Arabidopsis thaliana SNF4 – Sucrose nonfermenting 4-like protein [Q944A6]

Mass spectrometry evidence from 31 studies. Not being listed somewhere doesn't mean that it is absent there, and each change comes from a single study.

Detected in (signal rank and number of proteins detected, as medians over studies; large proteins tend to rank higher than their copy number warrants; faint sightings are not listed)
* root — rank 1200 of 6600 (5 studies, 940 to 2600)
* leaf epidermis — rank 1400 of 3700 (1 study)
* seed — rank 2000 of 7800 (1 study)
* leaf epidermis (Arabidopsis thaliana with Fusarium graminearum) — rank 1400 of 3600 (1 study)
* shoot — rank 1800 of 5200 (4 studies, 1400 to 2300)
* rosette — rank 1900 of 4600 (2 studies, 1600 to 2200)
* mature pollen — rank 1800 of 3700 (1 study)
* seedling — rank 2300 of 4900 (13 studies, middle half 2100 to 2700)
* leaf — rank 1900 of 3200 (3 studies, 1800 to 2400)
* whole plant — rank 2400 of 4600 (5 studies, 1800 to 4400)

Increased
* nitrogen starvation vs control with nitrogen, in atg8 nine-gene mutant, in Arabidopsis thaliana plants: 1.5× (n=4)

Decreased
* imbibed (48 h) vs after-ripened seeds, monosomal fraction, in seeds of Arabidopsis thaliana accession Cvi-0: 2.9× (n=3)
* carbon starvation vs control with carbon, in Arabidopsis thaliana Col-0 plants: 1.5× (n=4)